## Phosphosite changes after 40 min of FGF10 in FGFR2-knockout human T47D breast cancer cells

This experiment used T47D luminal breast cancer cells lacking FGFR2. They were stimulated with FGF10 for 40 minutes or left untreated, and phosphopeptides were then enriched and quantified without labels. FGF10 normally acts through FGFR2b, but it can also bind FGFR1b, which these cells keep.

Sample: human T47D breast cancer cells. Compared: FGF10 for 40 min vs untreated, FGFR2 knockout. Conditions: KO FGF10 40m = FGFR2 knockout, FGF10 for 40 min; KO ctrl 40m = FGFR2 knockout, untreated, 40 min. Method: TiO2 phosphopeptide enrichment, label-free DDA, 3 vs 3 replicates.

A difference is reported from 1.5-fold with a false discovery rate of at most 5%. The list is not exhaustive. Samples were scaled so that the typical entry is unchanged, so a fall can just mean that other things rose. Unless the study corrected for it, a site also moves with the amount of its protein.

Of 4800 phosphorylation sites tested, 1 was higher and none lower in “KO FGF10 40m” than in “KO ctrl 40m”.

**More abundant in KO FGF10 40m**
gene name,site,accession,factor,replicates agreeing
MED13L,S2083,Q71F56,16-fold,3/3

A single site on MED13L, a subunit of the Mediator kinase module, rises clearly. Nothing else passes the threshold at this early time in cells without FGFR2.